Title: GPCPD1 Glycerophosphocholine phosphodiesterase 1, Macaca fascicularis

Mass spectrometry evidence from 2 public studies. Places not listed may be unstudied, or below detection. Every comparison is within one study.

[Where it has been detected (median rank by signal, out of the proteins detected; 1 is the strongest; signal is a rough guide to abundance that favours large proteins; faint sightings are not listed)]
- cerebral cortex	no. 2800 of 5300 (1 study)
- spinal cord	no. 3100 of 5200 (1 study)

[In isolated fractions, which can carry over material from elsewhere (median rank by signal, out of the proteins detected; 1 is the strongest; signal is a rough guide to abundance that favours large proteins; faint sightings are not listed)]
- cerebral cortex, synaptosomes	no. 1900 of 7900 (1 study)